# Tarbp2 (RISC-loading complex subunit TARBP2) in Mus musculus

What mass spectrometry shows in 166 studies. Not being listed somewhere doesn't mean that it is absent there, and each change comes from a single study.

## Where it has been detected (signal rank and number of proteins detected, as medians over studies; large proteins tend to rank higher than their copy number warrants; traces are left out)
  round spermatids; rank 1000 of 6100 (2 studies, 960 to 1100)
  MutuDC cells; rank 1500 of 6400 (1 study)
  testis; rank 1700 of 5900 (7 studies, 1200 to 2900)
  mIMCD3 cells; rank 1700 of 5400 (1 study)
  spermatocytes; rank 2000 of 7000 (1 study)
  lung adenocarcinoma cells; rank 1900 of 5500 (1 study)
  posterior presomitic mesoderm; rank 2400 of 7400 (1 study)
  pluripotent stem cells; rank 2300 of 7000 (1 study)
  anterior presomitic mesoderm; rank 2400 of 7500 (1 study)
  somites; rank 2400 of 7500 (1 study)
  oocytes and preimplantation embryos; rank 1500 of 2600 (1 study)
  head; rank 2300 of 5800 (1 study)
  spermatogonia; rank 2500 of 5900 (2 studies, 2100 to 2800)
  pancreatic epithelial cells; rank 2400 of 5400 (1 study)
  MII oocytes; rank 2400 of 5200 (2 studies, 2200 to 2500)
  CGR8 cells; rank 2600 of 6000 (1 study)
  pancreatic cancer organoids; rank 2500 of 5100 (1 study)
  late 1-cell embryo; rank 2500 of 5200 (2 studies, 2400 to 2700)
  blastocyst; rank 2500 of 5200 (2 studies, 2300 to 2700)
  B16-F10 cells; rank 3100 of 7400 (1 study)
  full-grown oocytes; rank 2100 of 3400 (1 study)
  oocytes; rank 2200 of 3700 (3 studies, 2100 to 2300)
  late 2-cell embryo; rank 2600 of 5200 (2 studies, 2600 to 2700)
  embryo; rank 2700 of 5400 (2 studies, 2400 to 3100)
  BV-2 cells; rank 2900 of 6200 (3 studies, 2900 to 3700)
  embryo head; rank 3200 of 7400 (1 study)
  muscle stem cells; rank 3200 of 6900 (1 study)
  morula; rank 2500 of 4300 (2 studies, 2300 to 2700)
  bone marrow inflammatory monocytes; rank 3100 of 6700 (1 study)
  cancer-associated fibroblasts; rank 2900 of 5500 (1 study)
  embryonic stem cells; rank 2700 of 5000 (23 studies, middle half 2300 to 3000)
  dorsal root ganglion; rank 3800 of 8800 (2 studies, 3200 to 4400)
  Neuro-2a cells; rank 3400 of 7200 (2 studies, 2900 to 3900)
  immortalized macrophages; rank 2800 of 4900 (1 study)
  neuroblastoma tumor; rank 3700 of 8200 (2 studies, 2400 to 5000)
  gastruloids; rank 2900 of 5000 (1 study)
  NIH-3T3 cells; rank 3400 of 6800 (3 studies, 2800 to 3800)
  embryonic fibroblasts; rank 3400 of 6900 (10 studies, middle half 2900 to 4300)
  spinal cord neural stem cells; rank 3100 of 5400 (1 study)
  skeletal muscle; rank 3300 of 6100 (2 studies, 2500 to 4000)
  CLU177 cells; rank 2700 of 4100 (1 study)
  heart left ventricle; rank 3100 of 5100 (1 study)
  small cell lung cancer cells; rank 3300 of 5700 (1 study)
  heart; rank 3400 of 5900 (4 studies, 560 to 4400)
  C2C12 cells; rank 3800 of 7200 (1 study)
  Th2 cells; rank 3800 of 7200 (2 studies, 3200 to 4300)
  blood progenitor cells; rank 4100 of 8300 (1 study)
  BMA3.1A7 cells; rank 3400 of 5500 (1 study)
  Ba/F3 cells; rank 3400 of 5700 (1 study)
  iKras PDAC cells; rank 3300 of 5100 (1 study)
  spinal cord stem cell cultures; rank 4000 of 7700 (1 study)
  cardiac outflow tract; rank 3700 of 6200 (1 study)
  N9 microglia; rank 3800 of 6300 (1 study)
  soleus muscle; rank 3300 of 4800 (1 study)
  activated B cells; rank 4200 of 7800 (2 studies, 3400 to 5000)
  bEnd.3 cells; rank 3500 of 5300 (2 studies, 3300 to 3700)
  NSC-34 cells; rank 3800 of 6300 (1 study)
  cortical neurons; rank 4500 of 8600 (1 study)
  lymph node T cells; rank 4000 of 7000 (1 study)
  bone marrow; rank 3800 of 6200 (1 study)
  CD8+ T cells; rank 4100 of 6900 (8 studies, middle half 3500 to 4400)
  podocytes; rank 4200 of 7400 (1 study)
  activated splenocytes; rank 3500 of 5000 (1 study)
  T cells; rank 4300 of 7400 (1 study)
  brown adipose tissue; rank 4500 of 7900 (1 study)
  tenocytes; rank 4000 of 6200 (1 study)
  fibroblasts; rank 4500 of 7900 (1 study)
  primary myoblasts; rank 4000 of 6000 (1 study)
  cytotoxic T cells; rank 4300 of 6700 (2 studies, 4000 to 4600)
  liver; rank 4500 of 7100 (15 studies, middle half 3900 to 4900)
  bone marrow-derived macrophages; rank 4500 of 7200 (2 studies, 3400 to 5700)
  intestine; rank 4800 of 7800 (2 studies, 4700 to 4900)
  colon epithelial cells; rank 4800 of 7700 (1 study)
  spleen; rank 4600 of 7000 (4 studies, 3900 to 5600)
  visceral adipose tissue; rank 5200 of 8700 (1 study)
  B cells; rank 4800 of 7500 (1 study)
  peritoneal macrophages; rank 4600 of 6800 (1 study)
  subcutaneous adipose tissue; rank 5200 of 8700 (1 study)
  mast cells; rank 4600 of 6600 (1 study)
  large intestine; rank 4900 of 7300 (1 study)
  pancreatic cancer cells; rank 4800 of 7100 (1 study)
  colon; rank 5600 of 8800 (3 studies, 4200 to 5900)
  spinal cord macrophages; rank 5600 of 8400 (1 study)
  IMG microglial cells; rank 5600 of 8300 (1 study)
  lung; rank 6000 of 9100 (2 studies, 5500 to 6500)
  glomeruli; rank 6400 of 9700 (1 study)
  kidney; rank 7200 of 11000 (1 study)

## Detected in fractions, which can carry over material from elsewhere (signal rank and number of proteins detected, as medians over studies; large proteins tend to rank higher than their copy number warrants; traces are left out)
  testis, 80S ribosomes; rank 180 of 1400 (1 study)

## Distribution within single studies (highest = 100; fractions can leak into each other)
  BV-2 cells 100, cultured microglia 10, microglia 9
  fractions of neural stem cells: cytosol 100, whole 58, nucleus 16

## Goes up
  primary B cells from mouse lymph nodes, activated in culture | LPS + IL-4 stimulation vs naive | 6.8× (n=3)
  primary B cells from mouse lymph nodes | activated vs naive | 8.9× (n=3)
  CD19+ B cells sorted from lymph nodes of adult C57BL/6 mice | LPS and IL-4 (24 h) vs naive | 3.6× (n=3)
  B cells purified from lymph nodes of adult C57BL/6 mice | anti-CD40 (40 h) vs naive | 2.5× (n=3)
  B cells purified from lymph nodes of adult C57BL/6 mice | anti-CD40 + IL-4 (40 h) vs naive | 5.4× (n=3)
  B cells purified from lymph nodes of adult C57BL/6 mice | anti-IgM (40 h) vs naive | 4.3× (n=3)
  B cells purified from lymph nodes of adult C57BL/6 mice | anti-IgM + anti-CD40 (40 h) vs naive | 4.7× (n=3); this study has 2 more such comparisons
  primary CD4+ T cells from mice transduced with an empty vector | CD3/CD28 activation for 48 h vs non-stimulated, empty vector | 1.8× (n=4)
  CD8+ T cells from wild-type mice | CD3/CD28 stimulation for 48 h vs not stimulated, Foxk1 knockout | 2.4× (n=4)
  EpCAM+ colonic epithelial cells sorted from distal colon of C57BL/6 mice | wild-type C. rodentium-attached cells (6 dpi) vs uninfected | 3× (n=3)
  EpCAM+ colonic epithelial cells sorted from distal colon of C57BL/6 mice | CRM12 C. rodentium-attached cells (6 dpi) vs uninfected | 2.5× (n=3)
  EpCAM+ colonic epithelial cells sorted from distal colon of C57BL/6 mice | C. rodentium-attached vs non-attached cells, wild-type infection at 6 dpi | 1.6× (n=3)
  EpCAM+ colonic epithelial cells sorted from distal colon of C57BL/6 mice | C. rodentium-attached vs non-attached cells, CRM12 infection at 6 dpi | 1.7× (n=3)
  mouse embryonic fibroblasts and early iPSC colonies during reprogramming with Yamanaka factors | day 3 vs day 0 of reprogramming, wild-type | 1.5× (n=3)
  epiblast-like cells differentiated for 48 h from mouse J1 embryonic stem cells vs naive mouse J1 embryonic stem cells cultured in 2i/LIF | epiblast-like cells (48 h differentiation) vs naive embryonic stem cells, both wild type | 1.6× (n=3)
  intestinal epithelial cells isolated from the colon of mice | wild-type Citrobacter rodentium infection vs uninfected | 1.4× (n=2)
  cultured primary mouse mast cells | IL-4 and IL-33 vs untreated | 1.9× (n=4)
  cultured primary mouse mast cells | IgE, IL-4 and IL-33 vs untreated | 1.8× (n=4)
  mouse NIH-3T3 fibroblasts | valinomycin vs vehicle | quantified only in Valinomycin (n=3)
  sperm from the cauda epididymis of 8-week-old male mice | Tmem232 knockout vs wild type | 2.1× (n=3)
  subcutaneous white adipose tissue of male C57BL/6J mice | cold (5 °C) vs thermoneutral (30 °C), 3 weeks | 1.9× (n=5)

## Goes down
  brain of C57BL/6J mice | 4 weeks vs 1 week of age | 5.2× (n=9)
  mouse embryonic fibroblasts and early iPSC colonies during reprogramming with Yamanaka factors | CYLD-deficient vs wild-type, day 3 of reprogramming | 2.3× (n=3)
  mouse embryonic fibroblasts and early iPSC colonies during reprogramming with Yamanaka factors | CYLD-deficient vs wild-type, day 4 of reprogramming | 1.7× (n=3)
  mouse embryonic stem cell-derived gastruloids | 72 h vs 0 h | 1.6× (n=3)
  mouse embryonic stem cell-derived gastruloids | 96 h vs 0 h | 1.6× (n=3)
  mouse embryonic stem cell-derived gastruloids | 120 h vs 0 h | 1.7× (n=3)
  mouse Hepa1-6 hepatoma cells | 6-AN/Cys@ZIF-8 (24 h) vs untreated | 1.9× (n=4)
  kidney of C57BL/6J mice | 4 weeks vs 1 week of age | 1.7× (n=10)
  mouse embryonic fibroblast (MEF) cells | osmotic stress (sucrose 450 mosm/L, 24 h) vs control medium, both Bpgm knockdown | 3.4× (n=5)
  oocyte-like cells (mini-oocytes) induced in culture from mouse embryonic stem cells vs fully grown oocytes collected from ovaries of mice | 4F mini-oocytes (day 21) vs in vivo fully grown oocytes | 2.7× (n=3)
  oocyte-like cells (mini-oocytes) induced in culture from mouse embryonic stem cells vs fully grown oocytes collected from ovaries of mice | 8F mini-oocytes (day 21) vs in vivo fully grown oocytes | 2× (n=3)
  mouse RAW264.7 macrophage cell line | IFN-γ and LPS (24 h) vs untreated | 4.4× (n=3, technical repeats)
  testis of 11-month-old male mice | human aromatase overexpression (AROM+) vs wild type | 2.3× (n=3)
  testes of adult mice | Mov10l1 conditional knockout vs littermate control | 1.5× (n=5)

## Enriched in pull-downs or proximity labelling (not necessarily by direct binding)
  affinity pull-downs from cultured mouse cells | FUS pull-down vs control pull-down | 6.2× (n=4)
  anti-HA pull-downs from HA-Dicer mouse embryonic stem cells vs anti-IgG pull-downs from HA-Dicer mouse embryonic stem cells | HA-Dicer pull-down vs IgG control pull-down | 24× (n=2)
  TRAP eluates from hearts of RiboTag mice | HA ribosome pull-down vs control without HA, after transverse aortic constriction | 4× (n=4)
  co-immunoprecipitations from mouse N2A cells expressing HA-tagged human SFPQ variants or empty vector | wild-type SFPQ pull-down vs empty vector | 3.6× (n=4)
  co-immunoprecipitations from mouse N2A cells expressing HA-tagged human SFPQ variants or empty vector | altSFPQ pull-down vs empty vector | 3.6× (n=4)
  co-immunoprecipitations from mouse N2A cells expressing HA-tagged human SFPQ variants or empty vector | NLS-truncated SFPQ pull-down vs empty vector | 3.3× (n=4)
  co-immunoprecipitations from mouse N2A cells expressing HA-tagged human SFPQ variants or empty vector | wild-type SFPQ pull-down vs empty vector, both under oxidative stress | 2.3× (n=4); this study has 2 more such comparisons
  streptavidin pull-downs with biotinylated RNA oligonucleotides from lysate of mouse NSC-34 cells | Biotin-pd7SK pull-down vs scrambled Biotin-scr control | 12× (n=3)
  nucleic acid affinity pull-downs from lysates of mouse RAW 264.7 macrophages | poly(A:U) vs poly(U) | quantified only in poly(A:U) (n=4)

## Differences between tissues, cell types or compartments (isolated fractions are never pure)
  Mus musculus | dorsal spinal cord vs dorsal root ganglia | quantified only in DRG (n=6)
  mouse neural stem cells | nucleus vs whole cell input | 3.4× lower (n=4)
  mouse neural stem cells | nucleus vs cytosol | 6.3× lower (n=4)

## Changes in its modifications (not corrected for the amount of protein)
  S141 phosphorylation (P97473): mouse Ba/F3 pro-B cells expressing JAK2 V617F | Ybx1 shRNA knockdown vs non-targeting shRNA | 1.6× higher (n=4)
  S141 phosphorylation (P97473): mouse embryonic stem cells (E14TG2a) differentiated towards epiblast-like cells | 72 h of epiblast-like cell induction vs untreated | 2.5× higher (n=4)
  S151 phosphorylation (P97473): mouse Ba/F3 pro-B cells expressing JAK2 | JAK2 V617F vs wild-type JAK2, both untreated | 1.6× lower (n=4)
  S151 phosphorylation (P97473): mouse Ba/F3 pro-B cells expressing JAK2 V617F | Ybx1 shRNA knockdown vs non-targeting shRNA | 2× lower (n=4)
  S151 phosphorylation (P97473): ULK1/ULK2 double knockout mouse embryonic fibroblasts | HBSS starvation (1 h) vs fed DMEM, in ULK1-re-expressing cells | 1.5× higher (n=5)
  S151 phosphorylation (P97473): mouse embryonic stem cells (E14TG2a) differentiated towards epiblast-like cells | 72 h of epiblast-like cell induction vs untreated | 2.7× higher (n=4)
  S151 phosphorylation (P97473): Erk1-knockout, Erk2-null mouse embryonic stem cells expressing analogue-sensitive Erk2 Q103A and inducible cRAF-ErT2 | 4OHT induction of cRAF-ErT2 (2 h) vs non-induced, both with DMSO | 1.6× higher (n=3)
  S151 phosphorylation (P97473): Erk1-knockout, Erk2-null mouse embryonic stem cells expressing analogue-sensitive Erk2 Q103A and inducible cRAF-ErT2 | 1-NM-PP1 vs DMSO pretreatment, both with 4OHT induction | 1.6× lower (n=3)